**AVL9 – Late secretory pathway protein AVL9, Saccharomyces cerevisiae**

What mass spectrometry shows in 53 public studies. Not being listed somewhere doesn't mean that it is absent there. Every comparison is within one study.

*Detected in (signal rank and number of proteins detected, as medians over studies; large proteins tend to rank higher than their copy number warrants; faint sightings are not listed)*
  cultured cells	#1700 of 3600 (47 studies, middle half 1400 to 2100)

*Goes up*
  42 °C for 30 min then recovery at 25 °C vs 25 °C [soluble fraction of Saccharomyces cerevisiae cultures]: 2.1x (n=3)
  Zeocin vs untreated, in wild-type cells [chromatin fraction of alpha-factor G1-arrested Saccharomyces cerevisiae cells]: 1.5x (n=3)
  42 °C for 60 min vs 25 °C, Hsf1-depleted Msn2/4-deleted cells [Saccharomyces cerevisiae cells]: 2.1x (n=3)
  desiccated and rehydrated soluble fraction vs total lysate [clarified lysate of Saccharomyces cerevisiae BY4742 cells from log-phase culture]: 1.6x (n=3)

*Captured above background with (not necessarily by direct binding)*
  GFP-Sgt1 pull-down vs GFP alone, at 30 °C [anti-GFP pull-downs from Saccharomyces cerevisiae cells expressing GFP or GFP-Sgt1]: 3x (n=4)
  GFP-Sgt1 pull-down vs GFP alone, after heat shock at 42 °C for 30 min [anti-GFP pull-downs from Saccharomyces cerevisiae cells expressing GFP or GFP-Sgt1]: 2.2x (n=4)
  ALFA-tagged Lcb1 lacking transmembrane helix 1 pull-down vs untagged control pull-down [anti-ALFA pull-downs from Saccharomyces cerevisiae cells]: 2.2x (n=3)

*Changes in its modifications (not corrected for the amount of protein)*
  S504 phosphorylation (Q12500): starvation vs exponential growth [Saccharomyces cerevisiae BY4741 cells]: 2.9x higher (n=2)
  S513 phosphorylation (Q12500): 8 days of starvation vs exponential growth, both untreated [Saccharomyces cerevisiae cells grown in SD medium]: quantified only in day 8 untreated (n=3)
  S519 phosphorylation (Q12500): nitrogen starvation vs exponential growth, wild type [Saccharomyces cerevisiae wild-type cells grown in synthetic dextrose complete medium]: 1.6x higher (n=6)
  S524 phosphorylation (Q12500): starvation vs exponential growth [Saccharomyces cerevisiae BY4741 cells]: 2.8x higher (n=2)
  S560 phosphorylation (Q12500): rapamycin for 1 h vs untreated, in npr1 deletion cells [Saccharomyces cerevisiae cells grown in synthetic dextrose complete medium]: 10x higher (n=3)
  S560 phosphorylation (Q12500): 8 days of starvation vs exponential growth, both untreated [Saccharomyces cerevisiae cells grown in SD medium]: 5.5x higher (n=3)
  S560 phosphorylation (Q12500): nitrogen starvation vs exponential growth, wild type [Saccharomyces cerevisiae wild-type cells grown in synthetic dextrose complete medium]: 8x higher (n=6)
  S560 phosphorylation (Q12500): starvation vs exponential growth [Saccharomyces cerevisiae BY4741 cells]: 15x higher (n=2)
  T701 phosphorylation (Q12500): nitrogen starvation vs exponential growth, wild type [Saccharomyces cerevisiae wild-type cells grown in synthetic dextrose complete medium]: 1.6x lower (n=6)